Gbx2 (Homeobox protein GBX-2) in Mus musculus [P48031]

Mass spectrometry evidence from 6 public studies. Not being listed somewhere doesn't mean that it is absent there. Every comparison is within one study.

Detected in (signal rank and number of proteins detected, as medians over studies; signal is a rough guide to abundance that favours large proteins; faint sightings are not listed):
• embryonic stem cells  #4200 of 6600 (4 studies, 3800 to 4700)

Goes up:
• mouse CCE embryonic stem cells; wild-type LSD1 rescue vs Lsd1 knockout: 1.6× (n=4)
• mouse CCE embryonic stem cells; catalytic-mutant LSD1 (A540E/K662A) rescue vs Lsd1 knockout: 1.4× (n=4)
• mouse embryonic stem cell-derived gastruloids; 72 h vs 0 h: quantified only in 72 h (n=3)
• mouse embryonic stem cell-derived gastruloids; 96 h vs 0 h: quantified only in 96 h (n=3)

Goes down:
• mouse embryonic stem cells (E14TG2a) differentiated towards epiblast-like cells; 72 h of epiblast-like cell induction vs untreated: 2.1× (n=4)
• mouse CCE embryonic stem cells; Lsd1 knockout vs wild type: 2× (n=4)
• oocyte-like cells (mini-oocytes) induced in culture from mouse embryonic stem cells vs fully grown oocytes collected from ovaries of mice; 4F mini-oocytes (day 21) vs in vivo fully grown oocytes: quantified only in In vivo oocytes (n=3)